**panB – 3-methyl-2-oxobutanoate hydroxymethyltransferase, Nitrososphaera viennensis [A0A060HQJ9]**

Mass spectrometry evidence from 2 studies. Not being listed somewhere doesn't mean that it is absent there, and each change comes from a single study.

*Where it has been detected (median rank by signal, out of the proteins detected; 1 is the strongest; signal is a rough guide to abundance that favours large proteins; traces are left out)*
- cultured cells; rank 410 of 1200 (1 study)

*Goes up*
- Nitrososphaera viennensis strain EN76 cultures; 0 mM vs 0.25 mM inorganic carbon, with pyruvate: 2.6-fold (n=5)
- Nitrososphaera viennensis strain EN76 cultures; 0.1 mM vs 0.25 mM inorganic carbon, with pyruvate: 2.2-fold (n=5)